**D-2-hydroxyglutarate dehydrogenase (D2HGDH), Chlorocebus sabaeus [A0A0D9R0C0]**

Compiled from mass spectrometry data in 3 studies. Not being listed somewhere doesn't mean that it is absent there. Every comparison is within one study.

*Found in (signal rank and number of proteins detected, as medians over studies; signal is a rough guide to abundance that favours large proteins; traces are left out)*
COS-7 cells [#3000 of 7900 (1 study)]
Vero E6 cells (Chlorocebus sabaeus with Severe acute respiratory syndrome coronavirus 2) [#2500 of 5300 (2 studies, 1800 to 3100)]
Vero E6 cells [#3200 of 6100 (1 study)]